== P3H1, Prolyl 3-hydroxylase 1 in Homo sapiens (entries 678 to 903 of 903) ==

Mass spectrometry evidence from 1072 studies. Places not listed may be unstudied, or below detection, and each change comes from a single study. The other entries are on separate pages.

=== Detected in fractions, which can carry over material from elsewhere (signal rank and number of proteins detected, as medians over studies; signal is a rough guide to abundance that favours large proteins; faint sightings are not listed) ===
- SH-SY5Y cells, plasma membrane: rank 1300 of 4600 (1 study)
- foreskin fibroblasts, nucleus: rank 1300 of 4500 (1 study)

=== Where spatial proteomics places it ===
- endoplasmic reticulum: U2OS cells, MRC-5 cells, fibroblasts, HFFF2 cells, HEK293 cells, SGBS adipocytes, THP-1 cells, A549 cells

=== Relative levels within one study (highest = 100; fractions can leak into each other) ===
- soft tissue cancer cell lines 100, central nervous system cancer cell lines 84, thyroid cancer cells 77, kidney cancer cell lines 71, down to large intestine cancer cell lines 18
- HBMEC/ciB cells crude membranes 100, HBMEC/ciB cells plasma membrane 68, hCMEC/D3 cells crude membranes 57, hCMEC/D3 cells plasma membrane 31
- BT-549 cells 100, HCC1569 cells 53, HCC1954 cells 31, HCC70 cells 29, down to SK-BR-3 cells 18
- MDA-MB-157 cells 100, CAL-51 cells 70, HCC38 cells 36, HCC1143 cells 34, down to T47D cells 19
- BT-549 cells 100, MDA-MB-231 cells 99, SUM185PE cells 71, MDA-MB-468 cells 54, down to HCC1937 cells 38
- hepatic stellate cells 100, liver sinusoidal endothelial cells 36, hepatocytes 4, Kupffer cells 1
- foreskin fibroblasts 100, embryoid bodies 55, induced pluripotent stem cells 47
- induced pluripotent stem cells 100, RKO cells 46, HT-29 cells 33
- foreskin fibroblasts 100, embryoid bodies 55, embryonic stem cells 55
- foreskin fibroblasts 100, embryonic stem cells 56, embryoid bodies 40
- ECRF24 cells 100, A-498 cells 92, Caki-2 cells 54, Caki-1 cells 52, down to ACHN cells 23
- THP-1 cells 100, U-937 cells 57, Mono-Mac-6 cells 47, HL-60 cells 47, down to SD-1 cells 8
- RPMI-7951 cells 100, SK-MEL-3 cells 42, A375 cells 31, G-361 cells 30, down to SK-MEL-1 cells 7
- KYSE-270 cells 100, TT cells 55, COR-L24 cells 48, SU.86.86 cells 46
- foreskin fibroblasts 100, 2102Ep cells 19, embryonic stem cells 1
- iPSC-derived endothelial cells 100, HUVEC 62, induced pluripotent stem cells 19
- fractions of trophectoderm stem cells: whole 100, extracellular vesicles 50, nanovesicles 48
- SK-N-AS cells 100, HEK293T cells 53, Jurkat cells 24, CAL-33 cells 21
- RPE1 cells 100, U2OS cells 96, HEK293T cells 59, HCT116 cells 34
- SNU-387 cells 100, SNU-182 cells 74, PLC/PRF/5 cells 64, HuH-6 cells 35, down to Hep3B cells 12
- LPS141 cells 100, SK-MEL-2 cells 80, NCI-H1975 cells 64, BLM cells 58, down to MCF7 cells 10
- cancer-associated fibroblasts culture medium 100, lung cancer cell lines culture medium 51, colorectal cancer cell lines culture medium 43, pancreatic cancer cell lines culture medium 32
- PANC-1 cells 100, MIA PaCa-2 cells 99, SW1990 cells 42, HPAC cells 9, down to AsPC-1 cells 6
- GAMG cells 100, HepG2 cells 40, U2OS cells 28, HEK293 cells 20, down to RKO cells 4
- SNU-387 cells 100, SNU-182 cells 75, PLC/PRF/5 cells 65, Huh-6 cells 35, down to Hep3B cells 12
- GIN28 cells membranes 100, GIN31 cells membranes 74, GIN8 cells membranes 73, astrocytes membranes 38
- pancreatic stellate cells 100, PANC-1 and stellate cell co-culture 46, PANC-1 cells 35
- pancreatic stellate cells 100, PANC-1 and stellate cell co-culture 59, PANC-1 cells 44
- KURAMOCHI cells 100, SK-OV-3 cells 77, A2780 cells 58, IGROV1 cells 57, down to NIH:OVCAR-3 cells 8
- MOLM-16 cells 100, K562 cells 58, NOMO-1 cells 38
- fractions of HEK293T cells: REEP5-positive ER membrane vesicles 100, microsomes 20, whole 9
- fractions of HEK293T cells: SEC61b-positive ER membrane vesicles 100, microsomes 21, whole 8
- fractions of MDA-MB-231 cells: motile vesicles 100, large extracellular vesicles 68, blebbisomes 41, small extracellular vesicles 20

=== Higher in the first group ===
- human 1BR3-hTERT immortalized fibroblasts; 6 Gy irradiation (48 h) vs untreated, in PBRM1 knockout cells: 1.5-fold (n=2)
- human A673 Ewing sarcoma cells with doxycycline-inducible EWSR1-FLI1 shRNA; doxycycline-induced EWSR1-FLI1 knockdown vs untreated: 1.9-fold (n=3)
- adrenal gland tissue from children; adrenocortical tumour vs normal adrenal tissue: 1.5-fold (n=32)
- human ASC/TERT1 adipose-derived mesenchymal stem cells carrying an empty vector; osteogenic induction for 14 days vs growth medium (day 0), mock control cells: 1.8-fold (n=3)
- primary B cells isolated from human peripheral blood and cultured; EBV infection (4 days) vs uninfected: 1.8-fold (n=3)
- primary B cells isolated from human peripheral blood and cultured; EBV infection (7 days) vs uninfected: 2.2-fold (n=3)
- primary B cells isolated from human peripheral blood and cultured; EBV infection (14 days) vs uninfected: 2.2-fold (n=3)
- primary B cells isolated from human peripheral blood and cultured; EBV infection (28 days) vs uninfected: 2.7-fold (n=3)
- sorted CD14++CD16- classical blood monocytes of adults; ARDS vs healthy control: 3-fold (n=4)
- extracellular vesicles released by primary human brain microvascular endothelial cells grown in culture; 50 µM morphine (24 h) vs untreated: 1.6-fold (n=3)
- surgically resected breast tissue from patients with triple-negative breast cancer; triple-negative breast tumor vs matched adjacent non-tumor tissue: 2.3-fold (n=9)
- human BT-549 breast cancer cells vs human MCF-10A breast epithelial cells; BT-549 triple-negative breast cancer cells vs non-tumorigenic MCF-10A cells: 2-fold (n=9)
- brain microvessels isolated from post-mortem human cortex; development group (neonates and infants) vs children and adults: 8.1-fold (n=10)
- colon tissue of patients with metastatic colorectal cancer; primary colorectal carcinoma vs normal adjacent mucosa: 6-fold (n=4)
- colon tissue from colorectal cancer patients; colorectal cancer tumor vs adjacent normal tissue: 2.2-fold (n=45)
- colorectal carcinoma tissue vs colorectal adenoma tissue; colorectal cancer vs adenoma: 2.5-fold (n=30)
- cultured human cells; STM METTL3 inhibitor vs DMSO: 1.5-fold (n=4)
- human EW-1 Ewing sarcoma cells with doxycycline-inducible EWSR1-FLI1 shRNA; doxycycline-induced EWSR1-FLI1 knockdown vs untreated: 1.5-fold (n=3)
- human Hap1 cells; chloroquine vs untreated: 1.4-fold (n=2)
- human HEK293 cells; ATP5F1B knockout vs wild type: 1.5-fold (n=3)
- human HEK293T cells; MG132 vs DMSO in cysteine-free medium: 1.7-fold (n=4)
- human induced pluripotent stem cells undergoing hepatogenic differentiation; day 12 of hepatogenic differentiation vs day 0 undifferentiated: 1.7-fold (n=4)
- 3D spheroids of primary human hepatocytes; serum-free substitute vs fetal bovine serum at seeding, 1 week culture: 1.6-fold (n=4)
- human HL-60 acute myeloid leukemia cells; venetoclax-azacitidine resistant subline vs parental: 1.6-fold (n=4)
- human HT-1080 fibrosarcoma cells; RSL3 vs vehicle (DMSO): 1.3-fold (n=3)
- human hTERT RPE-1 retinal pigment epithelial cells; ionizing radiation-induced senescence vs proliferating cells: 1.6-fold (n=4)
- human Huh7 hepatoma cells; MERS-CoV infection (24 h) vs mock: 1.3-fold (n=3)
- ileal biopsies from patients with Crohn's disease; ulcer edge vs paired non-involved tissue: 1.5-fold (n=8)
- induced hepatocytes differentiated from human iPSCs in culture vs human induced pluripotent stem cells; induced hepatocytes vs iPSCs, both control: 1.7-fold (n=5)
- day-12 induced neurons derived from human H9 embryonic stem cells; FAM134A/B/C, TEX264 and CCPG1 quintuple knockout vs wild type: 1.4-fold (n=3)
- day-12 induced neurons derived from human H9 embryonic stem cells; ATG12 knockout vs wild type: 1.4-fold (n=3)
- human H9 embryonic stem cell-derived induced neurons at day 20 of differentiation; ATG12 knockout vs wild type: 1.5-fold (n=4)
- small extracellular vesicles from the supernatant of human iPSC-derived astrocytes; JC polyomavirus infection (day 14) vs mock infection: 2.1-fold (n=4)
- small extracellular vesicles from the supernatant of human iPSC-derived astrocytes; JC polyomavirus infection (day 21) vs mock infection: 2.4-fold (n=4)
- small extracellular vesicles from the supernatant of human iPSC-derived astrocytes; JC polyomavirus infection (day 28) vs mock infection: 2.6-fold (n=4)
- decellularized extracellular matrix deposited by iPSC-derived cardiac fibroblasts; pro-fibrotic conditions (no bFGF, higher seeding density) vs control (bFGF): 2.6-fold (n=3)
- human iPSC-derived cardiomyocytes; day 60 vs day 5 of maturation, cTnC D65A mutant: 3-fold (n=3)
- human iPSC-derived endothelial cells vs human induced pluripotent stem cells; iPSC-derived endothelial cells (day 21) vs undifferentiated iPSCs: 5.1-fold (n=3)
- human induced pluripotent stem cells differentiated into keratinocytes in culture; day 17 of differentiation vs day 0: 1.6-fold (n=5)
- human Ff-I01 iPSCs differentiated into hepatocyte-like cells in 2D culture; day 9 of differentiation vs day 0 iPSCs: 1.6-fold (n=3)
- human Ff-I01 iPSCs differentiated into hepatocyte-like cells in 2D culture; day 11 of differentiation vs day 0 iPSCs: 1.8-fold (n=3)
- human Ff-I01 iPSCs differentiated into hepatocyte-like cells in 2D culture; day 13 of differentiation vs day 0 iPSCs: 2.7-fold (n=3)
- human Ff-I01 iPSCs differentiated into hepatocyte-like cells in 2D culture; day 17 of differentiation vs day 0 iPSCs: 2.6-fold (n=2)
- human Ff-I01 iPSCs differentiated into hepatocyte-like cells in 2D culture; day 21 of differentiation vs day 0 iPSCs: 1.7-fold (n=3)
- human K029A melanoma cells; pitavastatin (24 h) vs DMSO, in BRAF-inhibitor resistant cells: 1.4-fold (n=3)
- human K029A melanoma cells; chronic BRAF-inhibitor resistant vs parental, both DMSO-treated: 1.5-fold (n=3)
- kidney organoids differentiated from human induced pluripotent stem cells; day 34 vs day 22 of differentiation: 1.7-fold (n=3)
- liver tissue from patients with hepatocellular carcinoma; hepatocellular carcinoma tumor vs adjacent non-tumor tissue: 2.7-fold (n=124)
- liver tissue of hepatocellular carcinoma patients; hepatocellular carcinoma tumor vs matched adjacent non-tumor tissue: 2.6-fold (n=8)
- immune cell-depleted cell pellets (tumor, hepatocyte and stromal cells) from liver tissue of patients with hepatocellular carcinoma; hepatocellular carcinoma tumor vs adjacent non-tumorous liver: 4.1-fold (n=29)
- RIPA-soluble protein fraction of human liver tissue; severe alcohol-related hepatitis vs healthy liver: 1.6-fold (n=11)
- human LNCaP prostate cancer cells vs human RWPE-1 benign prostate epithelial cells; LNCaP prostate cancer cells vs benign RWPE-1 cells, both in MEM: 2.6-fold (n=3)
- lung tissue of non-small cell lung cancer patients; lung tumor vs normal tumor-adjacent tissue: 2.5-fold (n=25)
- primary non-small cell lung tumours from patients; squamous cell carcinoma vs adenocarcinoma: 1.9-fold (n=24)
- human MCF10A cells; TGF-β1 (10 days) vs untreated: 2.9-fold (n=2)
- human MCF7 breast cancer cells; STARD7 shRNA knockdown vs control shRNA: 1.9-fold (n=3)
- human MDA-MB-231 breast cancer cells; palbociclib (7 days) vs DMSO, in serum-containing medium: 1.5-fold (n=2)
- human MDA-MB-231 breast cancer cells; palbociclib (7 days) vs DMSO, serum-free medium for the last 24 h: 1.5-fold (n=3)
- human MDA-MB-231 breast cancer cells; actinomycin D (18 h) vs untreated: 1.5-fold (n=5)
- human MDA-MB-231 breast cancer cells vs human MCF-10A breast epithelial cells; MDA-MB-231 triple-negative breast cancer cells vs non-tumorigenic MCF-10A cells: 1.9-fold (n=9)
- human OMM2.5 uveal melanoma cells expressing Cas9 with a doxycycline-inducible CDS2 sgRNA; doxycycline-induced CDS2 knockout vs DMSO vehicle: 1.4-fold (n=3)
- human PaTu-8902 pancreatic cancer cells; 500 nM brequinar (7 days) vs DMSO: 1.3-fold (n=3)
- human PC3 prostate cancer cells vs human RWPE-1 benign prostate epithelial cells; PC3 prostate cancer cells vs benign RWPE-1 cells, both in MEM: 10-fold (n=3)
- laser-microdissected cells from formalin-fixed prostate tissue of a patient with signet ring cell carcinoma; signet ring carcinoma cells vs non-cancerous epithelial cells: 2.7-fold (n=3)
- human RD-ES Ewing sarcoma cells with doxycycline-inducible EWSR1-FLI1 shRNA; doxycycline-induced EWSR1-FLI1 knockdown vs untreated: 2.8-fold (n=3)
- human RPE1 cells arrested in G1 with palbociclib; palbociclib 6 days vs 2 days: 1.3-fold (n=3)
- human SH-SY5Y neuroblastoma cells; retinoic acid in 10% FBS for 6 days vs undifferentiated: 1.6-fold (n=3)
- human SH-SY5Y neuroblastoma cells; retinoic acid then retinoic acid plus TPA in 10% FBS for 6 days vs undifferentiated: 1.8-fold (n=3)
- full-thickness skin biopsies from leg wounds of healthy older adults; 7 days after wounding vs 1 day after wounding: 1.4-fold (n=14)
- patient-derived SU-DIPGXIII diffuse midline glioma cells; FB23-2 (8 µM, 24 h) vs DMSO: 5.4-fold (n=3)
- human SW620 colorectal cancer cells; oxaliplatin vs untreated, both with OGT knockdown: 2.2-fold (n=3)
- PMA-differentiated human THP-1 macrophages; MVA infection (12 h) vs mock-infected (12 h): 1.4-fold (n=2)
- PMA-differentiated human THP-1 macrophages; MVA infection with cytosine arabinoside (12 h) vs mock-infected (12 h): 1.4-fold (n=2)

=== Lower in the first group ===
- human cerebral organoids derived from stem cells; day 43 vs day 0 of differentiation: 1.4-fold (n=4)
- human cerebral organoids derived from stem cells; day 70 vs day 0 of differentiation: 1.9-fold (n=4)
- human cerebral organoids derived from stem cells; day 120 vs day 0 of differentiation: 2.1-fold (n=4)
- conditioned basal media from primary human coronary artery smooth muscle cells; L37AY40A mutant anastellin (30 µM, 24 h) vs untreated: quantified only in control (n=3)
- cortical neurons differentiated from human induced pluripotent stem cells vs neural progenitor cells differentiated from human induced pluripotent stem cells; neurons vs neural progenitor cells: 2.7-fold (n=6)
- cultured human cells (FamC set); Torin vs DMSO: 1.3-fold (n=4)
- human neural stem cells differentiated in culture for 14 days vs human neural stem cells in culture; 14 days of differentiation (PBS) vs undifferentiated: 3-fold (n=3)
- human neocortex-derived neuroepithelial stem cell cultures; 30 days of differentiation vs undifferentiated stem cells: 3.4-fold (n=3)
- human neocortex-derived neuroepithelial stem cell cultures; 60 days of differentiation vs undifferentiated stem cells: 3.5-fold (n=3)
- human neocortex-derived neuroepithelial stem cell cultures; 90 days of differentiation vs undifferentiated stem cells: 6.2-fold (n=3)
- human neocortex-derived neuroepithelial stem cell cultures; 120 days of differentiation vs undifferentiated stem cells: 2.7-fold (n=2)
- embryoid bodies differentiated from human HS980 embryonic stem cells vs human HS980 embryonic stem cells; embryoid body differentiation vs undifferentiated stem cells: 1.4-fold (n=3)
- normal human epidermal keratinocytes cultured from neonatal foreskin; Q-VD-OPh vs DMSO vehicle: 2-fold (n=3)
- human HCT116 colorectal cancer cells; BRG1 knockout after 8 months vs early time point: 1.4-fold (n=2)
- human HEK293T cells; chronic heat stress 39 °C for 1 day vs 37 °C, wild type: 1.6-fold (n=3)
- extracellular vesicles from human HEK-293T cells; TSPAN2 overexpression vs CD63 overexpression: 1.5-fold (n=3)
- human induced pluripotent stem cells undergoing hepatogenic differentiation; day 12 of HC3X differentiation vs day 0 undifferentiated: 1.8-fold (n=4)
- human induced pluripotent stem cells undergoing hepatogenic differentiation; day 20 of HC3X differentiation vs day 0 undifferentiated: 2.1-fold (n=4)
- immature hepatocytes (day 16 of differentiation) derived from human embryonic stem cells; HNF4A DNA-binding domain deletion vs wild type, at day 16: 2.1-fold (n=4)
- human HT-1080 cells; PSTK knockout vs wild type, both treated with BSO: 1.5-fold (n=5)
- human Huh7.5 hepatoma cells transduced with lentivirus; Zika virus infection vs mock, in empty-vector control cells: 2-fold (n=4)
- human Huh7.5 hepatoma cells transduced with lentivirus; dengue virus 2 infection vs mock, in empty-vector control cells: 1.8-fold (n=5)
- human hiPSC-derived Ngn2-induced neurons vs human hiPSCs; Ngn2-induced neurons (18 days) vs hiPSCs: 3.9-fold (n=2)
- H9 human embryonic stem cells differentiating into induced neurons by NGN2 induction; day 8 vs day 0 of neuronal differentiation: 1.5-fold (n=2)
- H9 human embryonic stem cells differentiating into induced neurons by NGN2 induction; day 10 vs day 0 of neuronal differentiation: 1.9-fold (n=2)
- H9 human embryonic stem cells differentiating into induced neurons by NGN2 induction; day 12 vs day 0 of neuronal differentiation: 2.3-fold (n=2)
- human iPSC-derived NGN2-induced glial-free excitatory neurons (igNeurons) differentiated from iPSCs; 9 days of differentiation vs undifferentiated iPSCs: 3.5-fold (n=3)
- human iPSC-derived NGN2-induced glial-free excitatory neurons (igNeurons) differentiated from iPSCs; day 15 vs day 9 of differentiation: 1.7-fold (n=3)
- human iPSC-derived NGN2-induced glial-free excitatory neurons (igNeurons) differentiated from iPSCs; day 40 neurons vs undifferentiated iPSCs: 9.6-fold (n=3)
- human iPSC-derived cells carrying doxycycline-inducible NGN2, cultured feeder-free; day 7 of neuronal induction vs undifferentiated iPSCs: 2.3-fold (n=3)
- human iPSC-derived cells carrying doxycycline-inducible NGN2, cultured feeder-free; day 14 of neuronal induction vs undifferentiated iPSCs: 2.4-fold (n=3)
- human induced pluripotent stem cells 201B7 vs human dermal fibroblasts HDF1388 in culture; iPSC 201B7 vs parental dermal fibroblasts: 4.8-fold (n=3)
- macrophages differentiated from human induced pluripotent stem cells; IFNγ plus LPS (48 h) vs untreated: 2-fold (n=3)
- macrophages differentiated from human induced pluripotent stem cells; IFNγ plus LPS vs IL-4 (48 h): 2-fold (n=3)
- human KOLF2.1J iPSCs differentiated into neurons in culture; day 7 of neuronal differentiation vs undifferentiated iPSCs: 2.9-fold (n=5)
- human KOLF2.1J iPSCs differentiated into neurons in culture; day 10 of neuronal differentiation vs undifferentiated iPSCs: 5.4-fold (n=5)
- human KOLF2.1J iPSCs differentiated into neurons in culture; day 14 of neuronal differentiation vs undifferentiated iPSCs: 6.5-fold (n=5)
- human KOLF2.1J iPSCs differentiated into neurons in culture; day 21 of neuronal differentiation vs undifferentiated iPSCs: 6.2-fold (n=5)
- human KOLF2.1J iPSCs differentiated into neurons in culture; day 28 of neuronal differentiation vs undifferentiated iPSCs: 8.6-fold (n=5)
- human jejunal enteroids derived from adult stem cells; basal-out suspension culture vs Matrigel culture, both in differentiation medium for 6 days: 6.2-fold (n=4)
- human jejunal enteroids derived from adult stem cells; apical-out suspension culture vs Matrigel culture, both in differentiation medium for 6 days: 7-fold (n=4)
- human JMSU1 bladder cancer cells; erdafitinib-resistant vs parental: 1.6-fold (n=3)
- immortalized human KM155C25 skeletal muscle satellite cells; differentiation day 3 (72 h) vs proliferating myoblasts (day -1): 1.4-fold (n=3)
- immortalized human KM155C25 skeletal muscle satellite cells; differentiation day 4 (96 h) vs proliferating myoblasts (day -1): 1.3-fold (n=3)
- surgically resected lung tissue from lung adenocarcinoma patients; lung adenocarcinoma vs matched adjacent normal lung: 2.9-fold (n=22)
- serum-free culture medium of human MDA-MB-231 breast cancer cells; palbociclib (7 days) vs DMSO: 1.3-fold (n=3)
- human MDA-MB-231 triple-negative breast cancer cells; radioresistant vs parental (radiosensitive): 1.6-fold (n=3)
- human MIA PaCa-2 pancreatic cancer cells; P3H1 siRNA vs control siRNA: quantified only in control siRNA (n=3)
- human OE33 oesophageal adenocarcinoma cells; radioresistant OE33R vs parental radiosensitive OE33P: 1.7-fold (n=4)
- human PANC-1 pancreatic cancer cells; P3H1 siRNA vs control siRNA: 3.1-fold (n=3)
- human PC-3 prostate cancer cells; long-term zinc treatment vs untreated: 2.9-fold (n=3)
- human ReNcell neural stem cells differentiated into neurons; day 8 vs day 0 of neuronal induction, 2D culture: 1.6-fold (n=2)
- human ReNcell neural stem cells differentiated into neurons; day 18 vs day 0 of neuronal induction, 2D culture: 1.6-fold (n=2)
- human RPE1 cells arrested in G1 with palbociclib; enlarged cells vs contact-inhibited cells, both in palbociclib for 6 days: 1.6-fold (n=3)
- in vitro differentiated human SGBS adipocytes; 10 µM TBBPA vs DMSO (8 days): 1.6-fold (n=4)
- human SH-SY5Y neuroblastoma cells; differentiated vs undifferentiated, wild type: 2.2-fold (n=3)
- formalin-fixed paraffin-embedded soft tissue sarcoma tumours from patients; leiomyosarcoma vs undifferentiated pleomorphic sarcoma: 1.6-fold (n=10)
- sonicate fluid from arthroplasty components removed at revision surgery from people; periprosthetic joint infection vs non-infectious arthroplasty failure: 1.9-fold (n=24)
- culture supernatant of human THP-1 cells; TNF plus cycloheximide (24 h) vs before treatment: 3.4-fold (n=4)

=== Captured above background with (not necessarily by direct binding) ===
- anti-HA pull-downs of ER-enriched post-mitochondrial fractions from human A549 cells; calnexin-HA pull-down vs untagged-cell pull-down, mock-infected: 6.4-fold (n=6)
- anti-HA Lyso-IP from human ARPE19 cells; TMEM192-HA Lyso-IP of wild type cells vs cells without HA tag: 3.1-fold (n=4)
- anti-FLAG pull-downs from human BT-12 atypical teratoid rhabdoid tumor cells; 3xFLAG-AMBRA1 pull-down vs 3xFLAG alone: quantified only in BT12 AMBRA1 (n=5)
- anti-FLAG pull-downs from human cells expressing FLAG-tagged constructs; RP11-433J24.5 microprotein pull-down vs FLAG control: quantified only in RP11-433J24.5 bait (n=3)
- RHBDL4 substrate-trap pull-downs from human cells; RHBDL4 Dap trap vs catalytically dead Ala RHBDL4: quantified only in Dap trap (n=3)
- streptavidin pull-downs of biotinylated proteins from human cells expressing APEX constructs; APEX-KCNK3 pull-down vs YFP or empty-vector control: quantified only in APEX-KCNK3 (n=3)
- lysosome immunoprecipitates (LysoIP, HA-tagged) from patient-derived glioblastoma stem-like cells vs FLAG-tag control immunoprecipitates from patient-derived glioblastoma stem-like cells; HA lysosome IP vs FLAG control IP, both mepazine-treated: 2.5-fold (n=4)
- anti-ARID1A co-immunoprecipitations from human HBLAK urothelial cells; ARID1A antibody pull-down vs IgG control: quantified only in ARID1A IP (n=3)
- culture medium of human 293T cells; biotinylated glycoproteins vs non-biotinylated background, parental cells: quantified only in PAR secretome (n=4)
- culture medium of human 293T cells; biotinylated glycoproteins vs non-biotinylated background, TECPR2 mutant cells: quantified only in MUT secretome (n=4)
- streptavidin pull-downs of biotinylated proteins from human HEK293T cells transiently expressing APEX2 fusion proteins; GPER1-APEX2 proximity labelling vs APEX2-NES control: 71-fold (n=3)
- streptavidin pull-downs of biotinylated proteins from human HEK293T cells transiently expressing APEX2 fusion proteins; GPER1-APEX2 with estradiol vs APEX2-NES control: 70-fold (n=3)
- anti-myc pull-downs from human HEK293T cells; EMC1-myc (Bpa variants) pull-down vs empty vector control: 2.8-fold (n=4)
- human HEK293T cells expressing EMC3-mScarlet epitope-tag constructs; ER-tag anti-HA IP vs control-tag IP: 240-fold (n=3)
- anti-FLAG pull-downs from human HEK293T cells; NUDT5 Y74F-3xFlag pull-down vs untagged control pull-down: 2.2-fold (n=3, technical repeats)
- anti-FLAG pull-downs from human Huh7 cells; ATG7(2) pull-down vs uninduced control pull-down: 2.1-fold (n=3)
- streptavidin pull-downs of biotinylated proteins from human MRC-5/hTERT lung fibroblasts expressing TurboID fusions; STAT1-TurboID vs TurboID-GFP, both with IFN-α2 for 20 min: quantified only in STAT1 20 min (n=3)
- streptavidin pull-downs from human RCC4 clear cell renal carcinoma cells expressing TurboID fusions; HILPDA-TurboID pull-down vs NES-TurboID pull-down: 2.6-fold (n=2)
- streptavidin-type (NeutrAvidin) enrichment of probe-labelled proteins from human SJSA-1 cells; OB-b3 probe vs parent compound OB-b alone: 2.3-fold (n=4)
- anti-ARID1A co-immunoprecipitations from human UROtsa urothelial cells; ARID1A antibody pull-down vs IgG control: 25-fold (n=3)

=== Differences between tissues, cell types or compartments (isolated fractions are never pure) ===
- Homo sapiens; embryonal carcinoma cells vs foreskin fibroblasts: 5-fold lower (n=3)
- Homo sapiens culture medium; amniotic mesenchymal stem cell medium vs amniotic epithelial cell medium: 3.4-fold higher (n=3)
- Homo sapiens culture medium; CAF secretome vs colorectal cancer cell secretome: 2.4-fold higher (n=9)
- Homo sapiens; cancer-associated fibroblasts vs cancer cell lines: 7.5-fold higher (n=3)
- Homo sapiens cardiac progenitor cells extracellular vesicles; P1 subpopulation vs unfractionated bulk sEVs: 2.2-fold lower (n=4)
- Homo sapiens cardiac progenitor cells extracellular vesicles; P2 subpopulation vs unfractionated bulk sEVs: 1.5-fold lower (n=4)
- Homo sapiens cultured cells; nucleus vs cytoplasm in mock-infected cells: 2.2-fold higher (n=4)
- Homo sapiens; cultured fibroblasts vs cultured keratinocytes: 6.4-fold higher (n=5)
- Homo sapiens; embryonic stem cells vs foreskin fibroblasts: 100-fold lower (n=3)
- Homo sapiens; fibroblasts vs embryonic stem cells: 3.2-fold higher (n=3)
- Homo sapiens; fibroblasts vs iPSCs: 2.1-fold higher (n=3)
- Homo sapiens; foreskin fibroblasts vs H9 embryonic stem cells: 1.8-fold higher (n=3)
- Homo sapiens; foreskin fibroblasts vs HS980 embryonic stem cells: 1.8-fold higher (n=3)
- Homo sapiens foreskin fibroblasts; nuclear vs cytoplasmic fraction, mock-infected: 2.1-fold lower (n=3)
- Homo sapiens plasma membrane; HBMEC/ciB vs hCMEC/D3 plasma membrane: 2-fold higher (n=3)
- Homo sapiens hCMEC/D3 cells; plasma membrane vs crude membrane in hCMEC/D3 cells: 1.8-fold lower (n=3)
- Homo sapiens; immortalized HCMEC/D3 cells vs primary HBMVEC: 2.3-fold lower (n=3)
- human HEK293T cells expressing cleavable epitope-tagged REEP5; microsomes vs cell lysate: 2.3-fold higher (n=3)
- human HEK293T cells expressing cleavable epitope-tagged SEC61b; microsomes vs cell lysate: 2.3-fold higher (n=3)
- Homo sapiens; hepatic stellate cells vs hepatocytes: 29-fold higher (n=3)
- Homo sapiens; HT-29 cells vs iPSCs: 3-fold lower (n=3)
- Homo sapiens; HUVECs vs iPSCs: 2.9-fold higher (n=3)
- Homo sapiens; KURAMOCHI vs OVSAHO cells: 2.3-fold higher (n=6)
- Homo sapiens; KURAMOCHI vs NIHOVCAR3 cells: 11-fold higher (n=6)
- Homo sapiens; KURAMOCHI vs CAOV3 cells: 2.7-fold higher (n=6)
- Homo sapiens; liver sinusoidal endothelial cells vs hepatocytes: 9.7-fold higher (n=3)
- Homo sapiens; MCF-7 vs HEK293 cells: 3.2-fold lower (n=3)
- extracellular vesicles from human MDA-MB-231 breast cancer cells; MoVes vs small EVs: 5.3-fold higher (n=3)
- serum-free conditioned medium of human MRC5 lung fibroblasts; extracellular vesicle fraction vs soluble factor fraction: 3.6-fold lower (n=5)
- Homo sapiens; hSYN1::dTomato+ neurons vs SOX2::EGFP+ progenitors at day 40: 1.8-fold lower (n=3)
- Homo sapiens; hSYN1::dTomato+ neurons vs SOX2::EGFP+ progenitors at day 90: 1.4-fold lower (n=3)
- Homo sapiens; stroma vs tumor epithelium: 3.1-fold higher (n=15)
- Homo sapiens; RKO cells vs iPSCs: 2.2-fold lower (n=3)
- Homo sapiens; SCC-25 cells vs HSC-6 cells: 2.5-fold higher (n=3)
- Homo sapiens; fibroblast-like synoviocytes vs mesenchymal stromal cells: 2.4-fold lower (n=5)
- Homo sapiens trophectoderm stem cells; extracellular vesicles vs whole cell lysate: 1.6-fold lower (n=6)

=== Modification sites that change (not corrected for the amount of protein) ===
- S699 phosphorylation (Q32P28): differentiated human SGBS adipocytes at day 12; 2 µM rosiglitazone vs solvent control: 3.1-fold higher (n=4)
- S706 phosphorylation (Q32P28): differentiated human SGBS adipocytes at day 12; 2 µM rosiglitazone vs solvent control: 4.6-fold higher (n=4)